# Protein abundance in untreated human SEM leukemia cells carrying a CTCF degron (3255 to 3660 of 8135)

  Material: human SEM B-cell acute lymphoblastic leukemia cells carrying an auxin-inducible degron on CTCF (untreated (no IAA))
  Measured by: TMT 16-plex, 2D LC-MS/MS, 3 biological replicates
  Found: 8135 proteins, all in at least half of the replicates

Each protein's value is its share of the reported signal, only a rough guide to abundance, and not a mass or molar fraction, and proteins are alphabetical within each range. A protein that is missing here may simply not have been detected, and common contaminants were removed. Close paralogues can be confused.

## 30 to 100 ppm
  A0A1W2PRB8 (DUF1907 domain-containing protein)
  AAK1 (AP2-associated protein kinase 1) [Q2M2I8]
  ABCC1 (Multidrug resistance-associated protein 1) [P33527]
  ABI1 (Abl interactor 1) [Q8IZP0]
  ACTR10 (Actin-related protein 10) [Q9NZ32]
  ADGRE2 (Adhesion G protein-coupled receptor E2) [Q9UHX3]
  AEBP2 (Zinc finger protein AEBP2) [Q6ZN18]
  AGO2 (Protein argonaute-2) [Q9UKV8]
  AGPAT1 (1-acyl-sn-glycerol-3-phosphate acyltransferase alpha) [Q99943]
  AKAP13 (A-kinase anchor protein 13) [Q12802]
  ALDH3A2 (Aldehyde dehydrogenase family 3 member A2) [P51648]
  ANKRD54 (Ankyrin repeat domain-containing protein 54) [Q6NXT1]
  APAF1 (Apoptotic protease-activating factor 1) [O14727]
  APIP (Methylthioribulose-1-phosphate dehydratase) [Q96GX9]
  ARHGAP15 (Rho GTPase-activating protein 15) [Q53QZ3]
  ARHGAP30 (Rho GTPase-activating protein 30) [Q7Z6I6]
  ARHGEF7 (Rho guanine nucleotide exchange factor 7) [Q14155]
  ARID1B (AT-rich interactive domain-containing protein 1B) [A0A3F2YNW7]
  ARID4B (AT-rich interactive domain-containing protein 4B) [Q4LE39]
  ARL1 (ADP-ribosylation factor-like protein 1) [P40616]
  ARL6IP4 (ADP-ribosylation factor-like protein 6-interacting protein 4) [Q66PJ3]
  ARL6IP6 (ADP-ribosylation factor-like protein 6-interacting protein 6) [Q8N6S5]
  ATAD1 (Outer mitochondrial transmembrane helix translocase) [Q8NBU5]
  ATAD5 (ATPase family AAA domain-containing protein 5) [Q96QE3]
  ATF2 (Cyclic AMP-dependent transcription factor ATF-2) [P15336]
  ATF7 (Cyclic AMP-dependent transcription factor ATF-7) [P17544]
  ATG16L1 (Autophagy-related protein 16-1) [Q676U5]
  B4DVR0 (cDNA FLJ51115, moderately similar to Tripartite motif-containing protein 22)
  B4E1J8 (cDNA FLJ56285, highly similar to ADP-ribosylation factor-like protein 8B)
  B4E345 (cDNA FLJ50374, weakly similar to Protein groucho)
  B7Z6H4 (DNA-directed RNA polymerase subunit)
  B7Z8W3 (cDNA FLJ53272, highly similar to Homo sapiens LIM domain 7 (LMO7), mRNA)
  BBX (HMG box transcription factor BBX) [Q8WY36]
  BCKDHB (2-oxoisovalerate dehydrogenase subunit beta, mitochondrial) [P21953]
  BCR (Breakpoint cluster region protein) [P11274]
  BIN2 (Bridging integrator 2) [Q9UBW5]
  BIRC6 (Dual E2 ubiquitin-conjugating enzyme/E3 ubiquitin-protein ligase BIRC6) [Q9NR09]
  BPNT1 (3'(2'),5'-bisphosphate nucleotidase 1) [O95861]
  BRAF (Serine/threonine-protein kinase B-raf) [P15056]
  C17orf75 (Protein Njmu-R1) [Q9HAS0]
  C1orf174 (UPF0688 protein C1orf174) [Q8IYL3]
  C3 (Complement C3) [P01024]
  C3UMV3 (EWSR1/NFATC2 fusion protein)
  C4orf50 (Uncharacterized protein C4orf50) [Q6ZRC1]
  CAMSAP1 (Calmodulin-regulated spectrin-associated protein 1) [Q5T5Y3]
  CARD8 (Caspase recruitment domain-containing protein 8) [Q9Y2G2]
  CASP2 (Caspase-2) [P42575]
  CASP8 (Caspase-8) [Q14790]
  CASP9 (Caspase-9) [P55211]
  CCDC51 (Mitochondrial potassium channel) [Q96ER9]
  CCDC59 (Thyroid transcription factor 1-associated protein 26) [Q9P031]
  CCDC77 (Coiled-coil domain-containing protein 77) [Q9BR77]
  CCDC93 (Coiled-coil domain-containing protein 93) [Q567U6]
  CCNK_99959014_85aa
  CCNT1 (Cyclin-T1) [O60563]
  CCS (Copper chaperone for superoxide dismutase) [O14618]
  CDC27 (Cell division cycle protein 27 homolog) [P30260]
  CDK19 (Cyclin-dependent kinase 19) [Q9BWU1]
  CDKAL1 (Threonylcarbamoyladenosine tRNA methylthiotransferase) [Q5VV42]
  CENPI (Centromere protein I) [Q92674]
  CEP152 (Centrosomal protein of 152 kDa) [O94986]
  CHD6 (Chromodomain-helicase-DNA-binding protein 6) [Q8TD26]
  CHUK (Inhibitor of nuclear factor kappa-B kinase subunit alpha) [O15111]
  CLCC1 (Chloride channel CLIC-like protein 1) [Q96S66]
  CLPB (Mitochondrial disaggregase) [Q9H078]
  CLSPN (Claspin) [Q9HAW4]
  CMAS (N-acylneuraminate cytidylyltransferase) [Q8NFW8]
  CNOT9 (CCR4-NOT transcription complex subunit 9) [Q92600]
  COG8 (Conserved oligomeric Golgi complex subunit 8) [Q96MW5]
  COMMD5_146078332_48aa
  COQ7 (NADPH-dependent 3-demethoxyubiquinone 3-hydroxylase, mitochondrial) [Q99807]
  CPT1A (Carnitine O-palmitoyltransferase 1, liver isoform) [P50416]
  CRACR2A (EF-hand calcium-binding domain-containing protein 4B) [Q9BSW2]
  CRK (Adapter molecule crk) [P46108]
  CTSZ (Cathepsin Z) [Q9UBR2]
  CXXC5 (CXXC-type zinc finger protein 5) [Q7LFL8]
  CYTH1 (Cytohesin-1) [Q15438]
  CZIB (CXXC motif containing zinc binding protein) [Q9NWV4]
  DBT (Lipoamide acyltransferase component of branched-chain alpha-keto acid dehydrogenase complex, mitochondrial) [P11182]
  DCAF7 (DDB1- and CUL4-associated factor 7) [P61962]
  DCP1A (mRNA-decapping enzyme 1A) [Q9NPI6]
  DCTN3 (Dynactin subunit 3) [O75935]
  DDX55 (ATP-dependent RNA helicase DDX55) [Q8NHQ9]
  DDX56 (Probable ATP-dependent RNA helicase DDX56) [Q9NY93]
  DHFR2 (Dihydrofolate reductase 2, mitochondrial) [Q86XF0]
  DHTKD1 (2-oxoadipate dehydrogenase complex component E1) [Q96HY7]
  DHX33 (ATP-dependent RNA helicase DHX33) [Q9H6R0]
  DHX37 (Probable ATP-dependent RNA helicase DHX37) [Q8IY37]
  DHX57 (Putative ATP-dependent RNA helicase DHX57) [Q6P158]
  DIAPH3 (Protein diaphanous homolog 3) [Q9NSV4]
  DKFZp686J22257 (Uncharacterized protein DKFZp686J22257) [Q68D94]
  DLG1 (Disks large homolog 1) [Q12959]
  DNAH2 (Dynein axonemal heavy chain 2) [Q9P225]
  DNAJC17 (DnaJ homolog subfamily C member 17) [Q9NVM6]
  DNAJC21 (DnaJ homolog subfamily C member 21) [Q5F1R6]
  DOCK7 (Dedicator of cytokinesis protein 7) [Q96N67]
  DOK3 (Docking protein 3) [Q7L591]
  DPY19L1 (Probable C-mannosyltransferase DPY19L1) [A0A1B0GW05]
  DPY30 (Protein dpy-30 homolog) [Q9C005]
  DTL (Denticleless protein homolog) [Q9NZJ0]
  DTNBP1 (Dysbindin) [Q96EV8]
  EGLN1 (Egl nine homolog 1) [Q9GZT9]
  EIF2B5 (Translation initiation factor eIF2B subunit epsilon) [Q13144]
  ELMO1 (Engulfment and cell motility protein 1) [Q92556]
  ELMOD2 (ELMO domain-containing protein 2) [Q8IZ81]
  ELP2 (Elongator complex protein 2) [Q6IA86]
  ELP4 (Elongator complex protein 4) [Q96EB1]
  EMILIN3 (EMILIN-3) [Q9NT22]
  ENO2 (Gamma-enolase) [P09104]
  EPN1 (Epsin-1) [Q9Y6I3]
  ERGIC1 (Endoplasmic reticulum-Golgi intermediate compartment protein 1) [Q969X5]
  ERLIN2 (Erlin-2) [O94905]
  ETHE1 (Persulfide dioxygenase ETHE1, mitochondrial) [O95571]
  ETV6 (Transcription factor ETV6) [P41212]
  EXOC6 (Exocyst complex component 6) [Q8TAG9]
  EXOSC5 (Exosome complex component RRP46) [Q9NQT4]
  FAM32A (Protein FAM32A) [Q9Y421]
  FAM76B (Protein FAM76B) [Q5HYJ3]
  FBXO30 (F-box only protein 30) [Q8TB52]
  FDX1 (Adrenodoxin, mitochondrial) [P10109]
  FHIP2A (FHF complex subunit HOOK interacting protein 2A) [Q5W0V3]
  FOXJ3 (Forkhead box protein J3) [Q9UPW0]
  FRYL (Protein furry homolog-like) [O94915]
  GALK2 (N-acetylgalactosamine kinase) [Q01415]
  GAMT (Guanidinoacetate N-methyltransferase) [Q14353]
  GBF1 (Golgi-specific brefeldin A-resistance guanine nucleotide exchange factor 1) [Q92538]
  GCOM1 (GRINL1A combined protein 15) [H8Y6P7]
  GGA2 (ADP-ribosylation factor-binding protein GGA2) [Q9UJY4]
  GMNN (Geminin) [O75496]
  GMPPB (Mannose-1-phosphate guanylyltransferase catalytic subunit beta) [Q9Y5P6]
  GOLGB1 (Golgin subfamily B member 1) [Q14789]
  GPAT4 (Glycerol-3-phosphate acyltransferase 4) [Q86UL3]
  GPATCH3 (G patch domain-containing protein 3) [Q96I76]
  GPATCH8 (G patch domain-containing protein 8) [Q9UKJ3]
  GSS (Glutathione synthetase) [P48637]
  GTF2H2 (General transcription factor IIH subunit 2) [Q13888]
  GTF3C3 (General transcription factor 3C polypeptide 3) [Q9Y5Q9]
  GTPBP3 (5-taurinomethyluridine-[tRNA] synthase subunit GTPB3, mitochondrial) [Q969Y2]
  GUF1 (Translation factor GUF1, mitochondrial) [Q8N442]
  H2BNB9 (ETV6/INO80D fusion protein)
  HAUS6 (HAUS augmin-like complex subunit 6) [Q7Z4H7]
  HAUS8 (HAUS augmin-like complex subunit 8) [Q9BT25]
  HDAC6 (Protein deacetylase HDAC6) [Q9UBN7]
  HEATR5B (HEAT repeat-containing protein 5B) [Q9P2D3]
  HECTD3 (E3 ubiquitin-protein ligase HECTD3) [Q5T447]
  HIBCH (3-hydroxyisobutyryl-CoA hydrolase, mitochondrial) [Q6NVY1]
  HMMR (Hyaluronan mediated motility receptor) [O75330]
  IAH1 (Isoamyl acetate-hydrolyzing esterase 1 homolog) [Q2TAA2]
  IARS2 (Isoleucine--tRNA ligase, mitochondrial) [Q9NSE4]
  IGBP1 (Immunoglobulin-binding protein 1) [P78318]
  ING5 (Inhibitor of growth protein 5) [Q8WYH8]
  INO80 (Chromatin-remodeling ATPase INO80) [Q9ULG1]
  INTS1 (Integrator complex subunit 1) [Q8N201]
  IRAK4 (Interleukin-1 receptor-associated kinase 4) [Q9NWZ3]
  IRF2BP1 (Interferon regulatory factor 2-binding protein 1) [Q8IU81]
  ITGB2 (Integrin beta-2) [P05107]
  KANK2 (KN motif and ankyrin repeat domain-containing protein 2) [Q63ZY3]
  KANSL1 (KAT8 regulatory NSL complex subunit 1) [Q7Z3B3]
  KATNA1 (Katanin p60 ATPase-containing subunit A1) [O75449]
  KCTD12 (BTB/POZ domain-containing protein KCTD12) [Q96CX2]
  KDM2B (Lysine-specific demethylase 2B) [Q8NHM5]
  KDSR (3-ketodihydrosphingosine reductase) [Q06136]
  KHDC4 (KH homology domain-containing protein 4) [Q7Z7F0]
  KIAA1033 (KIAA1033 protein) [B7ZKT9]
  KIF20A (Kinesin-like protein KIF20A) [O95235]
  KLC4 (Kinesin light chain 4) [Q9NSK0]
  KLF16 (Krueppel-like factor 16) [Q9BXK1]
  KMT2D (Histone-lysine N-methyltransferase 2D) [O14686]
  LAMP1 (Lysosome-associated membrane glycoprotein 1) [P11279]
  LARP4 (La-related protein 4) [Q71RC2]
  LARS2 (Leucine--tRNA ligase, mitochondrial) [Q15031]
  LCLAT1 (Lysocardiolipin acyltransferase 1) [Q6UWP7]
  LDAH (Lipid droplet-associated hydrolase) [Q9H6V9]
  LEMD3 (Inner nuclear membrane protein Man1) [Q9Y2U8]
  LEO1 (RNA polymerase-associated protein LEO1) [Q8WVC0]
  LIMD1 (LIM domain-containing protein 1) [Q9UGP4]
  LMO7 (LIM domain only protein 7) [Q8WWI1]
  LRWD1 (Leucine-rich repeat and WD repeat-containing protein 1) [Q9UFC0]
  LSM12 (Protein LSM12) [Q3MHD2]
  LZTS2 (Leucine zipper putative tumor suppressor 2) [Q9BRK4]
  MAEA (E3 ubiquitin-protein transferase MAEA) [Q7L5Y9]
  MAPK10 (Mitogen-activated protein kinase 10) [A0A286YFE2]
  MAPK9 (Mitogen-activated protein kinase 9) [P45984]
  MARK1 (Non-specific serine/threonine protein kinase) [A0A087X0I6]
  MARK2 (Serine/threonine-protein kinase MARK2) [Q7KZI7]
  MBD1 (Methyl-CpG-binding domain protein 1) [Q9UIS9]
  MBOAT7 (Membrane-bound acylglycerophosphatidylinositol O-acyltransferase MBOAT7) [Q96N66]
  MCAT (Malonyl-CoA-acyl carrier protein transacylase, mitochondrial) [Q8IVS2]
  MDP1 (Magnesium-dependent phosphatase 1) [Q86V88]
  MED13L (Mediator of RNA polymerase II transcription subunit 13-like) [Q71F56]
  MED24 (Mediator of RNA polymerase II transcription subunit 24) [O75448]
  MEF2A (Myocyte-specific enhancer factor 2A) [Q02078]
  MEN1 (Menin) [O00255]
  MEPCE (7SK snRNA methylphosphate capping enzyme) [Q7L2J0]
  METTL14 (N(6)-adenosine-methyltransferase non-catalytic subunit METTL14) [Q9HCE5]
  MFSD10 (Major facilitator superfamily domain-containing protein 10) [Q14728]
  MGMT (Methylated-DNA--protein-cysteine methyltransferase) [P16455]
  MIER1 (Mesoderm induction early response protein 1) [Q8N108]
  MLF2 (Myeloid leukemia factor 2) [Q15773]
  MLL-MAML2 (MLL-MAML2 protein) [Q1HA41]
  MMTAG2 (Multiple myeloma tumor-associated protein 2) [Q9BU76]
  MOB3A (MOB kinase activator 3A) [Q96BX8]
  MORC2 (ATPase MORC2) [Q9Y6X9]
  MORC3 (MORC family CW-type zinc finger protein 3) [Q14149]
  MORF4L1 (Mortality factor 4-like protein 1) [Q9UBU8]
  MOV10 (Helicase MOV-10) [Q9HCE1]
  MPC2 (Mitochondrial pyruvate carrier 2) [O95563]
  MPRIP (Myosin phosphatase Rho-interacting protein) [A0A494BZV2]
  MRC2 (C-type mannose receptor 2) [Q9UBG0]
  MRPL16 (Large ribosomal subunit protein uL16m) [Q9NX20]
  MRPL20 (Large ribosomal subunit protein bL20m) [Q9BYC9]
  MRPL21 (Large ribosomal subunit protein bL21m) [Q7Z2W9]
  MRPL38 (Large ribosomal subunit protein mL38) [Q96DV4]
  MRPS34 (Small ribosomal subunit protein mS34) [P82930]
  MTCH1 (Mitochondrial carrier homolog 1) [Q9NZJ7]
  MTCH2 (Mitochondrial carrier homolog 2) [Q9Y6C9]
  MTFR1L (Mitochondrial fission regulator 1-like) [Q9H019]
  MTRES1 (Mitochondrial transcription rescue factor 1) [Q9P0P8]
  MYH4 (Myosin-4) [Q9Y623]
  MYH6 (Myosin-6) [P13533]
  MYH7 (Myosin-7) [P12883]
  MYO1C (Unconventional myosin-Ic) [O00159]
  NABP2 (SOSS complex subunit B1) [Q9BQ15]
  NBEAL2 (Neurobeachin-like protein 2) [Q6ZNJ1]
  NDUFAF1 (Complex I intermediate-associated protein 30, mitochondrial) [Q9Y375]
  NECTIN1 (Nectin-1) [Q15223]
  NEDD8-MDP1 (NEDD8-MDP1 readthrough) [E9PL57]
  NEPRO (Nucleolus and neural progenitor protein) [Q6NW34]
  NLN (Neurolysin, mitochondrial) [Q9BYT8]
  NMD3 (60S ribosomal export protein NMD3) [Q96D46]
  NOL12 (Nucleolar protein 12) [Q9UGY1]
  NOP9 (Nucleolar protein 9) [Q86U38]
  NOTCH1 (Neurogenic locus notch homolog protein 1) [P46531]
  NSMCE4A (Non-structural maintenance of chromosomes element 4 homolog A) [Q9NXX6]
  NT5C2 (Cytosolic purine 5'-nucleotidase) [P49902]
  NT5DC2 (5'-nucleotidase domain-containing protein 2) [Q9H857]
  OBI1 (ORC ubiquitin ligase 1) [Q5W0B1]
  ORC3 (Origin recognition complex subunit 3) [Q9UBD5]
  OTUD4 (OTU domain-containing protein 4) [Q01804]
  P3H1 (Prolyl 3-hydroxylase 1) [Q32P28]
  PALLD (Palladin) [Q8WX93]
  PARP14 (Protein mono-ADP-ribosyltransferase PARP14) [Q460N5]
  PCK2 (Phosphoenolpyruvate carboxykinase [GTP], mitochondrial) [Q16822]
  PDCD2 (Programmed cell death protein 2) [Q16342]
  PDHB (Pyruvate dehydrogenase E1 component subunit beta, mitochondrial) [P11177]
  PEX14 (Peroxisomal membrane protein PEX14) [O75381]
  PGGT1B (Geranylgeranyl transferase type-1 subunit beta) [P53609]
  PHF8 (Histone lysine demethylase PHF8) [Q9UPP1]
  PHKB (Phosphorylase b kinase regulatory subunit beta) [Q93100]
  PI4KA (Phosphatidylinositol 4-kinase alpha) [P42356]
  PIGS (GPI-anchor transamidase component PIGS) [Q96S52]
  PIK3C2A (Phosphatidylinositol 4-phosphate 3-kinase C2 domain-containing subunit alpha) [O00443]
  PIKFYVE (1-phosphatidylinositol 3-phosphate 5-kinase) [Q9Y2I7]
  PKMYT1 (Membrane-associated tyrosine- and threonine-specific cdc2-inhibitory kinase) [Q99640]
  PLCB3 (1-phosphatidylinositol 4,5-bisphosphate phosphodiesterase beta-3) [Q01970]
  PLEKHA2 (Pleckstrin homology domain-containing family A member 2) [Q9HB19]
  PODXL (Podocalyxin) [O00592]
  POLA2 (DNA polymerase alpha subunit B) [Q14181]
  POLD2 (DNA polymerase delta subunit 2) [P49005]
  POLDIP2 (Polymerase delta-interacting protein 2) [Q9Y2S7]
  POLR1A_86332895_427aa
  POLR1D (DNA-directed RNA polymerases I and III subunit RPAC2) [P0DPB6]
  PPM1F (Protein phosphatase 1F) [P49593]
  PPP1R12B (Protein phosphatase 1 regulatory subunit 12B) [O60237]
  PPP6R1 (Serine/threonine-protein phosphatase 6 regulatory subunit 1) [Q9UPN7]
  PQBP1 (Polyglutamine-binding protein 1) [O60828]
  PRDM2 (PR domain zinc finger protein 2) [Q13029]
  PRKAA1 (5'-AMP-activated protein kinase catalytic subunit alpha-1) [Q13131]
  PRKAR2A (cAMP-dependent protein kinase type II-alpha regulatory subunit) [P13861]
  PRRC2B (Protein PRRC2B) [Q5JSZ5]
  PRUNE1 (Exopolyphosphatase PRUNE1) [Q86TP1]
  PSMC3IP (Homologous-pairing protein 2 homolog) [Q9P2W1]
  PSMG1 (Proteasome assembly chaperone 1) [O95456]
  PTGES3L-AARSD1 (PTGES3L-AARSD1 readthrough) [C9J5N1]
  PTK7 (Inactive tyrosine-protein kinase 7) [Q13308]
  PTPRA (Receptor-type tyrosine-protein phosphatase alpha) [P18433]
  Q8IWI5 (Similar to intersectin 2)
  Q9P0H6 (AD-012 protein)
  QRSL1 (Glutamyl-tRNA(Gln) amidotransferase subunit A, mitochondrial) [Q9H0R6]
  RAB11FIP1 (Rab11 family-interacting protein 1) [Q6WKZ4]
  RAB24 (Ras-related protein Rab-24) [Q8WY67]
  RAB27A (Ras-related protein Rab-27A) [P51159]
  RAB3GAP2 (Rab3 GTPase-activating protein non-catalytic subunit) [Q9H2M9]
  RABGAP1 (Rab GTPase-activating protein 1) [Q9Y3P9]
  RABGEF1 (Rab5 GDP/GTP exchange factor) [Q9UJ41]
  RAF1 (RAF proto-oncogene serine/threonine-protein kinase) [P04049]
  RAP2B (Ras-related protein Rap-2b) [P61225]
  RASA3 (Ras GTPase-activating protein 3) [Q14644]
  REEP5 (Receptor expression-enhancing protein 5) [Q00765]
  REXO2 (Oligoribonuclease, mitochondrial) [Q9Y3B8]
  RIMOC1 (RAB7A-interacting MON1-CCZ1 complex subunit 1) [A6NDU8]
  RINT1 (RAD50-interacting protein 1) [Q6NUQ1]
  RNASEL (2-5A-dependent ribonuclease) [Q05823]
  RNF113A (E3 ubiquitin-protein ligase RNF113A) [O15541]
  RNF181 (E3 ubiquitin-protein ligase RNF181) [Q9P0P0]
  RNF5 (E3 ubiquitin-protein ligase RNF5) [Q99942]
  RNPS1 (RNA-binding protein with serine-rich domain 1) [Q15287]
  RSBN1 (Lysine-specific demethylase 9) [Q5VWQ0]
  RSRC2 (Arginine/serine-rich coiled-coil protein 2) [Q7L4I2]
  RTN3 (Reticulon-3) [O95197]
  RUNX2 (Runt-related transcription factor 2) [Q13950]
  RUNX3 (Runt-related transcription factor 3) [Q13761]
  RYBP (RING1 and YY1-binding protein) [Q8N488]
  SAMD1 (Sterile alpha motif domain-containing protein 1) [Q6SPF0]
  SAP30BP (SAP30-binding protein) [Q9UHR5]
  SATB2 (DNA-binding protein SATB2) [Q9UPW6]
  SCARB1 (Scavenger receptor class B member 1) [Q8WTV0]
  SCARB2 (Lysosome membrane protein 2) [Q14108]
  SEPTIN5 (Septin-5) [Q99719]
  SETD7 (Histone-lysine N-methyltransferase SETD7) [Q8WTS6]
  SETDB1 (Histone-lysine N-methyltransferase SETDB1) [Q15047]
  SGO2 (Shugoshin 2) [Q562F6]
  SLC25A40 (Mitochondrial glutathione transporter SLC25A40) [Q8TBP6]
  SLC39A14 (Metal cation symporter ZIP14) [Q15043]
  SLC39A7 (Zinc transporter SLC39A7) [Q92504]
  SLC4A7 (Sodium bicarbonate cotransporter 3) [Q9Y6M7]
  SMAD2 (Mothers against decapentaplegic homolog 2) [Q15796]
  SMAP2 (Stromal membrane-associated protein 2) [Q8WU79]
  SMARCD1 (SWI/SNF-related matrix-associated actin-dependent regulator of chromatin subfamily D member 1) [Q96GM5]
  SMPD4 (Sphingomyelin phosphodiesterase 4) [Q9NXE4]
  SNX27 (Sorting nexin-27) [Q96L92]
  SNX30 (Sorting nexin-30) [Q5VWJ9]
  SPAG5 (Sperm-associated antigen 5) [Q96R06]
  SPECC1 (Cytospin-B) [Q5M775]
  SRA1 (Steroid receptor RNA activator 1) [Q9HD15]
  SRBD1 (S1 RNA-binding domain-containing protein 1) [Q8N5C6]
  SRRM1 (Serine/arginine repetitive matrix 1 isoform 2) [A0A0S2Z4Z6]
  SSR4 (Translocon-associated protein subunit delta) [P51571]
  STAG3 (Cohesin subunit SA-3) [Q9UJ98]
  STAMBP (STAM-binding protein) [O95630]
  STX12 (Syntaxin-12) [Q86Y82]
  SUDS3 (Sin3 histone deacetylase corepressor complex component SDS3) [Q9H7L9]
  SUGP1 (SURP and G-patch domain-containing protein 1) [Q8IWZ8]
  SUGP2 (SURP and G-patch domain-containing protein 2) [Q8IX01]
  TAP1 (Antigen peptide transporter 1) [Q03518]
  TBCEL (Tubulin-specific chaperone cofactor E-like protein) [Q5QJ74]
  TBL1X (F-box-like/WD repeat-containing protein TBL1X) [O60907]
  TBPL2 (TATA box-binding protein-like 2) [Q6SJ96]
  TCF20 (Transcription factor 20) [Q9UGU0]
  TDP2 (Tyrosyl-DNA phosphodiesterase 2) [O95551]
  TENT4B (Terminal nucleotidyltransferase 4B) [Q8NDF8]
  TERF2 (Telomeric repeat-binding factor 2) [Q15554]
  THAP4 (Peroxynitrite isomerase THAP4) [Q8WY91]
  TIMM17B (Mitochondrial import inner membrane translocase subunit Tim17-B) [O60830]
  TLK1 (Serine/threonine-protein kinase tousled-like 1) [Q9UKI8]
  TLK2 (Serine/threonine-protein kinase tousled-like 2) [Q86UE8]
  TM9SF4 (Transmembrane 9 superfamily member 4) [Q92544]
  TMEM11 (Transmembrane protein 11, mitochondrial) [P17152]
  TMEM43 (Transmembrane protein 43) [Q9BTV4]
  TMEM70 (Transmembrane protein 70, mitochondrial) [Q9BUB7]
  TNIK (TRAF2 and NCK-interacting protein kinase) [Q9UKE5]
  TNRC6B (Trinucleotide repeat-containing gene 6B protein) [Q9UPQ9]
  TOMM22 (Mitochondrial import receptor subunit TOM22 homolog) [Q9NS69]
  TRAPPC5 (Trafficking protein particle complex subunit 5) [Q8IUR0]
  TRIM24 (Transcription intermediary factor 1-alpha) [O15164]
  TRIM68 (E3 ubiquitin-protein ligase TRIM68) [Q6AZZ1]
  TRIM72 (Tripartite motif-containing protein 72) [Q6ZMU5]
  TRIP11 (Thyroid receptor-interacting protein 11) [Q15643]
  TRIP6 (Thyroid receptor-interacting protein 6) [Q15654]
  TROPH (Polytrophin) [D4YW74]
  TTC27 (Tetratricopeptide repeat protein 27) [Q6P3X3]
  TUBGCP6 (Gamma-tubulin complex component 6) [Q96RT7]
  TUT4 (Terminal uridylyltransferase 4) [Q5TAX3]
  TWNK (Twinkle mtDNA helicase) [Q96RR1]
  UBAC1 (Ubiquitin-associated domain-containing protein 1) [Q9BSL1]
  UBAP1 (Ubiquitin-associated protein 1) [Q9NZ09]
  UBE2F (NEDD8-conjugating enzyme UBE2F) [Q969M7]
  UBN2 (Ubinuclein-2) [Q6ZU65]
  UBR2 (E3 ubiquitin-protein ligase UBR2) [Q8IWV8]
  UCK2 (Uridine-cytidine kinase 2) [Q9BZX2]
  UGDH (UDP-glucose 6-dehydrogenase) [O60701]
  UQCC2 (Ubiquinol-cytochrome c reductase complex assembly factor 2) [Q9BRT2]
  USP36 (Ubiquitin carboxyl-terminal hydrolase 36) [Q9P275]
  UTP11 (Probable U3 small nucleolar RNA-associated protein 11) [Q9Y3A2]
  VPREB1 (Immunoglobulin iota chain) [P12018]
  VPS13A (Intermembrane lipid transfer protein VPS13A) [Q96RL7]
  VPS50 (Syndetin) [Q96JG6]
  WBP2 (WW domain-binding protein 2) [Q969T9]
  WDCP (WD repeat and coiled-coil-containing protein) [Q9H6R7]
  WDFY4 (WD repeat- and FYVE domain-containing protein 4) [Q6ZS81]
  WDR44 (WD repeat-containing protein 44) [Q5JSH3]
  WDR46 (WD repeat-containing protein 46) [O15213]
  WDR6 (tRNA (34-2'-O)-methyltransferase regulator WDR6) [Q9NNW5]
  WDR61_78588027_30aa
  WEE1 (Wee1-like protein kinase) [P30291]
  WWC2 (Protein WWC2) [Q6AWC2]
  XPC (DNA repair protein complementing XP-C cells) [Q01831]
  YME1L1 (ATP-dependent zinc metalloprotease YME1L1) [Q96TA2]
  ZC3H7A (Zinc finger CCCH domain-containing protein 7A) [Q8IWR0]
  ZCCHC7 (Zinc finger CCHC domain-containing protein 7) [Q8N3Z6]
  ZFP91 (E3 ubiquitin-protein ligase ZFP91) [Q96JP5]
  ZNF195_3400300_32aa
  ZNF281 (Zinc finger protein 281) [Q9Y2X9]
  ZNF320 (Zinc finger protein 320) [A2RRD8]
  ZNF330 (Zinc finger protein 330) [Q9Y3S2]
  ZNF48 (Zinc finger protein 48) [Q96MX3]
  ZNF592 (Zinc finger protein 592) [Q92610]
  ZNF639_179040981_57aa
  ZNF644 (Zinc finger protein 644) [Q9H582]
  ZNF713 (Zinc finger protein 713) [Q8N859]
  ZNF740 (Zinc finger protein 740) [Q8NDX6]
  ZNF813 (Zinc finger protein 813) [Q6ZN06]
  ZNF816 (Zinc finger protein 816) [Q0VGE8]
  ZNF91 (Zinc finger protein 91) [Q05481]
  ZWINT (Outer kinetochore KNL1 complex subunit ZWINT) [O95229]
  ZZEF1 (Zinc finger ZZ-type and EF-hand domain-containing protein 1) [O43149]